## Protein content of human MCF7 breast cancer cell lysate prepared by SP3 (rows 1–447 of 4031)

MCF7 is a human luminal A breast cancer cell line that expresses estrogen receptor. Whole cells grown in serum-containing medium were lysed in RIPA buffer with nucleases and protease and phosphatase inhibitors. The proteins were then cleaned up and digested on paramagnetic beads by single-pot solid-phase-enhanced sample preparation (SP3) and measured by label-free mass spectrometry. The experiment was designed to benchmark sample preparation methods rather than to study MCF7 biology.

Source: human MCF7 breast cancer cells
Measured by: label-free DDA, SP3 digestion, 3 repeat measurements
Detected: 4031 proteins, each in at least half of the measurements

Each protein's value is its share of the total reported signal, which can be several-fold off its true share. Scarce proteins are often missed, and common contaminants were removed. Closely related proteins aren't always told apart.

| symbol | abundance (%) |
| --- | --- |
| ACTG1 | 2.5 |
| KRT8 | 2.1 |
| PKM | 1.5 |
| KRT18 | 1.5 |
| HSPB1 | 1.4 |
| GAPDH | 1.3 |
| H4C1 | 1.2 |
| HSP90AA1 | 1.1 |
| TUBB4B | 0.99 |
| KRT19 | 0.97 |
| FASN | 0.96 |
| TUBA1B | 0.88 |
| ALDOA | 0.87 |
| H2BC13/H2BC14/H2BC15/… | 0.86 |
| ENO1 | 0.85 |
| UGDH | 0.84 |
| HSPA8 | 0.84 |
| AHNAK | 0.78 |
| EEF1A1/EEF1A1P5 | 0.76 |
| HSPD1 | 0.64 |
| HSP90AB1 | 0.62 |
| ACTN4 | 0.6 |
| PPIA | 0.6 |
| H2AX/H2AC1 | 0.58 |
| CLTC | 0.56 |
| CFL1 | 0.56 |
| FLNA | 0.56 |
| NME2 | 0.54 |
| HNRNPA2B1 | 0.52 |
| G6PD | 0.51 |
| EEF2 | 0.51 |
| HSPA1B/HSPA1A | 0.5 |
| YWHAZ | 0.48 |
| TKT | 0.46 |
| PGK1 | 0.45 |
| HSPA5 | 0.44 |
| PRDX1 | 0.41 |
| AGR2 | 0.4 |
| P4HB | 0.39 |
| H3C15 | 0.38 |
| PLEC | 0.37 |
| FLNB | 0.37 |
| HNRNPK | 0.35 |
| ANXA2/ANXA2P2 | 0.34 |
| YWHAE | 0.32 |
| UBA1 | 0.32 |
| HNRNPA1/HNRNPA1L2/HNRNPA1L3 | 0.32 |
| H2AC20/H2AC18 | 0.32 |
| HNRNPU | 0.31 |
| IQGAP1 | 0.3 |
| NPM1 | 0.3 |
| STIP1 | 0.3 |
| H1-2 | 0.29 |
| LDHA | 0.28 |
| PFN1 | 0.28 |
| DYNC1H1 | 0.28 |
| NCL | 0.28 |
| GANAB | 0.27 |
| VCP | 0.27 |
| HMGB1/HMGB1P1 | 0.27 |
| ATP5F1B | 0.26 |
| HSPA9 | 0.26 |
| LMNA | 0.26 |
| FKBP4 | 0.26 |
| CTSD | 0.26 |
| MDH2 | 0.25 |
| TRIM28 | 0.25 |
| ATP5F1A | 0.24 |
| RDX | 0.24 |
| PRKDC | 0.24 |
| HNRNPC | 0.23 |
| S100A11 | 0.23 |
| EIF4A1 | 0.23 |
| HSP90B1 | 0.23 |
| GPI | 0.22 |
| HNRNPM | 0.22 |
| TUBB | 0.21 |
| SLC25A6 | 0.21 |
| SFPQ | 0.21 |
| PDIA3 | 0.21 |
| EEF1A2 | 0.21 |
| PRDX6 | 0.21 |
| HSPE1 | 0.2 |
| XRCC6 | 0.2 |
| DHX9 | 0.2 |
| HNRNPA3 | 0.2 |
| CALR | 0.2 |
| PGD | 0.19 |
| PDIA4 | 0.19 |
| IDH2 | 0.19 |
| GDI2 | 0.19 |
| SPTAN1 | 0.19 |
| EIF5A/EIF5AL1 | 0.19 |
| ATIC | 0.19 |
| FBP1 | 0.18 |
| EEF1G | 0.18 |
| RAN | 0.18 |
| AARS1 | 0.18 |
| CCT2 | 0.17 |
| RPS3 | 0.17 |
| RPN1 | 0.17 |
| CRABP2 | 0.17 |
| TPI1 | 0.16 |
| PPIB | 0.16 |
| SET/SETSIP | 0.16 |
| LGALS3 | 0.16 |
| XRCC5 | 0.16 |
| RPSA | 0.16 |
| SYNCRIP | 0.16 |
| HNRNPL | 0.16 |
| GSN | 0.16 |
| NUMA1 | 0.16 |
| PTBP1 | 0.15 |
| TAGLN2 | 0.15 |
| TUFM | 0.15 |
| DDX39B | 0.15 |
| ARF1/ARF3 | 0.15 |
| RPL4 | 0.15 |
| RPS3A | 0.15 |
| MTHFD1 | 0.15 |
| HNRNPH1 | 0.14 |
| CSE1L | 0.14 |
| PGAM1 | 0.14 |
| LMNB1 | 0.14 |
| PCBP1 | 0.14 |
| PFKP | 0.14 |
| CAND1 | 0.14 |
| SNRNP200 | 0.13 |
| IDH1 | 0.13 |
| CANX | 0.13 |
| PRPF8 | 0.13 |
| HNRNPD | 0.12 |
| KPNB1 | 0.12 |
| ACTN1 | 0.12 |
| NONO | 0.12 |
| NPEPPS | 0.12 |
| CCT8 | 0.12 |
| PARK7 | 0.12 |
| RPS4X | 0.12 |
| ILF3 | 0.12 |
| SERPINH1 | 0.12 |
| LRPPRC | 0.12 |
| PABPC1 | 0.12 |
| PSME1 | 0.12 |
| ANXA5 | 0.12 |
| TALDO1 | 0.12 |
| MYOF | 0.12 |
| RPS2 | 0.12 |
| COPA | 0.12 |
| DDB1 | 0.11 |
| NQO1 | 0.11 |
| RACK1 | 0.11 |
| PRDX2 | 0.11 |
| HADHA | 0.11 |
| CCT3 | 0.11 |
| CBX3 | 0.11 |
| RPL13 | 0.11 |
| H1-5 | 0.11 |
| DDX5 | 0.11 |
| RPS9 | 0.11 |
| CCT4 | 0.11 |
| SLC25A24 | 0.11 |
| ESYT1 | 0.1 |
| CAPN1 | 0.1 |
| RPS5 | 0.1 |
| SF3B3 | 0.1 |
| MYH14 | 0.1 |
| ARHGDIA | 0.1 |
| RPL3 | 0.1 |
| HNRNPAB | 0.1 |
| RPN2 | 0.1 |
| HDGF | 0.1 |
| PFKL | 0.1 |
| RPLP0/RPLP0P6 | 0.099 |
| PEBP1 | 0.099 |
| HYOU1 | 0.098 |
| RPS19 | 0.098 |
| GCN1 | 0.097 |
| DPP3 | 0.097 |
| CCT5 | 0.097 |
| ACLY | 0.095 |
| PCNA | 0.095 |
| RPL7A | 0.094 |
| WDR1 | 0.094 |
| PA2G4 | 0.094 |
| PRKCSH | 0.094 |
| ILF2 | 0.094 |
| EIF4G1 | 0.093 |
| SPTBN1 | 0.093 |
| SERBP1 | 0.091 |
| CA2 | 0.091 |
| PDIA6 | 0.09 |
| CLIC1 | 0.09 |
| PSMA1 | 0.09 |
| LRRC59 | 0.089 |
| CHD4 | 0.089 |
| NHERF1 | 0.089 |
| HMGB2 | 0.089 |
| SF3B1 | 0.089 |
| VDAC1 | 0.088 |
| ACTA1/ACTC1/ACTG2/… | 0.088 |
| RPS27A | 0.088 |
| CS | 0.088 |
| MATR3 | 0.087 |
| CCT6A | 0.087 |
| AKR1C2 | 0.087 |
| PDCD6IP | 0.086 |
| RPL7 | 0.086 |
| GOT2 | 0.086 |
| EPRS1 | 0.085 |
| RPS13 | 0.085 |
| MDH1 | 0.085 |
| RPL6 | 0.085 |
| CCT7 | 0.084 |
| RPS8 | 0.084 |
| RPS18 | 0.084 |
| EZR | 0.084 |
| COPB1 | 0.083 |
| RPS7 | 0.082 |
| PSMA7 | 0.082 |
| CAP1 | 0.082 |
| EPPK1 | 0.081 |
| MACROH2A1 | 0.081 |
| ATP1A1 | 0.081 |
| RPS15A | 0.081 |
| HSPA4 | 0.081 |
| PPA1 | 0.08 |
| YWHAB | 0.08 |
| EEF1D | 0.08 |
| SHMT2 | 0.079 |
| SSB | 0.079 |
| SND1 | 0.078 |
| TLN1 | 0.078 |
| PAICS | 0.077 |
| AHCY | 0.077 |
| HNRNPF | 0.076 |
| RPL5 | 0.075 |
| KIF5B | 0.075 |
| MYO6 | 0.075 |
| CTTN | 0.075 |
| TPD52L2 | 0.074 |
| EFTUD2 | 0.074 |
| UQCRC1 | 0.074 |
| DSP | 0.074 |
| PPP2R1A | 0.073 |
| AP2B1 | 0.073 |
| YBX1 | 0.072 |
| FUBP1 | 0.072 |
| PRPF19 | 0.072 |
| FUS | 0.072 |
| SF3B2 | 0.072 |
| TRAP1 | 0.072 |
| MCM4 | 0.072 |
| ACTR3 | 0.072 |
| HSPH1 | 0.071 |
| XPO1 | 0.071 |
| ARMT1 | 0.071 |
| PRDX5 | 0.071 |
| MCM3 | 0.07 |
| DDX3X | 0.07 |
| USP5 | 0.07 |
| HUWE1 | 0.07 |
| HADHB | 0.07 |
| PYGB | 0.07 |
| ECHS1 | 0.07 |
| ISOC1 | 0.069 |
| MCM6 | 0.069 |
| HK1 | 0.068 |
| DDOST | 0.068 |
| PRMT1 | 0.067 |
| IMMT | 0.067 |
| PCBP2 | 0.067 |
| MCM7 | 0.067 |
| CACYBP | 0.066 |
| PARP1 | 0.066 |
| RANBP1 | 0.066 |
| ANXA4 | 0.065 |
| CTNNA1 | 0.065 |
| UQCRC2 | 0.065 |
| RAB7A | 0.065 |
| HSD17B4 | 0.065 |
| HSD17B10 | 0.063 |
| PSMB1 | 0.063 |
| RPL23A | 0.063 |
| PHB2 | 0.063 |
| CAD | 0.063 |
| RPS10 | 0.063 |
| SLC25A5 | 0.063 |
| HNRNPR | 0.063 |
| COPB2 | 0.063 |
| PHB1 | 0.063 |
| RPL10A | 0.062 |
| PSMB5 | 0.062 |
| CKAP4 | 0.062 |
| RAB1A | 0.062 |
| RPL12 | 0.062 |
| RPS16 | 0.062 |
| DHX15 | 0.062 |
| EIF3A | 0.062 |
| OTUB1 | 0.062 |
| DDX1 | 0.061 |
| APMAP | 0.061 |
| STARD10 | 0.061 |
| S100A13 | 0.061 |
| DNPEP | 0.061 |
| GMPS | 0.061 |
| RUVBL1 | 0.061 |
| TOP2B | 0.061 |
| PSME2 | 0.06 |
| YWHAQ | 0.06 |
| ANP32B | 0.06 |
| MCM2 | 0.06 |
| RPL27 | 0.06 |
| RBBP7 | 0.06 |
| GLUD1 | 0.06 |
| CAPZA1 | 0.06 |
| TCP1 | 0.059 |
| STMN1 | 0.059 |
| KARS1 | 0.059 |
| RPL15 | 0.059 |
| PSMD2 | 0.058 |
| IARS1 | 0.058 |
| RPL17 | 0.058 |
| GTF2I | 0.058 |
| RPS6 | 0.058 |
| BCAP31 | 0.058 |
| RAB11B/RAB11A | 0.057 |
| TOP1 | 0.057 |
| RUVBL2 | 0.057 |
| RBMX | 0.057 |
| YWHAG | 0.057 |
| ACO2 | 0.057 |
| DARS1 | 0.057 |
| ANXA6 | 0.057 |
| TUBB3 | 0.057 |
| ETFA | 0.057 |
| RPL9 | 0.057 |
| KNDC1 | 0.057 |
| RPS25 | 0.056 |
| CAPZB | 0.056 |
| GNB2 | 0.056 |
| TPR | 0.056 |
| ALYREF | 0.056 |
| CRIP2 | 0.056 |
| GPD2 | 0.056 |
| HNRNPUL2 | 0.056 |
| EIF3B | 0.056 |
| TMPO | 0.055 |
| APEX1 | 0.055 |
| CORO1B | 0.055 |
| BAZ1A | 0.055 |
| PSMA6 | 0.055 |
| ALDOC | 0.055 |
| RPL10 | 0.054 |
| MCM5 | 0.054 |
| ACADVL | 0.054 |
| ARPC2 | 0.054 |
| RPL23 | 0.054 |
| FKBP3 | 0.053 |
| PPP1CA | 0.053 |
| SRSF1 | 0.053 |
| APRT | 0.053 |
| PDXK | 0.052 |
| SEPTIN9 | 0.052 |
| SMARCA5 | 0.052 |
| STAT1 | 0.051 |
| PSMD1 | 0.051 |
| U2AF2 | 0.051 |
| HMGN2 | 0.051 |
| SLC25A3 | 0.051 |
| PAFAH1B3 | 0.051 |
| COPG1 | 0.051 |
| H1-0 | 0.051 |
| PSMA2 | 0.05 |
| UGGT1 | 0.05 |
| RPS17 | 0.05 |
| PAK2 | 0.05 |
| UBE2N/UBE2NL | 0.05 |
| RPS11 | 0.05 |
| ARCN1 | 0.05 |
| GSPT1 | 0.049 |
| RPL14 | 0.049 |
| RARS1 | 0.049 |
| GSTM3 | 0.049 |
| ATP2A2 | 0.048 |
| PSMD11 | 0.048 |
| RPS12 | 0.048 |
| GFPT1 | 0.048 |
| DECR1 | 0.048 |
| NAP1L1 | 0.048 |
| RPL18 | 0.048 |
| NANS | 0.047 |
| ABAT | 0.047 |
| RTCB | 0.047 |
| OLA1 | 0.047 |
| MIF | 0.047 |
| PNP | 0.047 |
| KHDRBS1 | 0.047 |
| RPL8 | 0.046 |
| MYH9 | 0.046 |
| PSMC1 | 0.046 |
| RCC2 | 0.046 |
| RAB10 | 0.046 |
| LAP3 | 0.046 |
| USP14 | 0.046 |
| RAB14 | 0.046 |
| G3BP1 | 0.046 |
| SEC22B | 0.046 |
| CDC37 | 0.046 |
| USP7 | 0.045 |
| LMAN2 | 0.045 |
| POR | 0.045 |
| LTA4H | 0.045 |
| RPL13A | 0.044 |
| ECH1 | 0.044 |
| SEPTIN2 | 0.044 |
| DSTN | 0.044 |
| RPS21 | 0.044 |
| AP2A1 | 0.044 |
| PSMD6 | 0.044 |
| FEN1 | 0.044 |
| PSMA4 | 0.044 |
| COX4I1 | 0.044 |
| RPL11 | 0.044 |
| PSMC3 | 0.044 |
| AIFM1 | 0.044 |
| CPNE3 | 0.043 |
| SARS1 | 0.043 |
| EIF4A3 | 0.043 |
| HDLBP | 0.043 |
| BLVRB | 0.043 |
| RAB1B | 0.043 |
| RPS14 | 0.043 |
| VDAC2 | 0.043 |
| PSMD3 | 0.043 |
| GART | 0.042 |
| XRN2 | 0.042 |
| AHSA1 | 0.042 |
| ETFB | 0.042 |
| QARS1 | 0.042 |
| RPL21 | 0.042 |
| VCL | 0.042 |
| SUB1 | 0.042 |
| PLIN3 | 0.042 |
| SUPT16H | 0.042 |
| CNDP2 | 0.041 |
| RPS20 | 0.041 |

Cytoplasmic actin, glycolytic enzymes, chaperones and histones lead the list, as in most cultured cell lysates. The simple epithelial keratins 8, 18 and 19 and the estrogen-responsive AGR2 rank highly, which fits a luminal breast carcinoma line.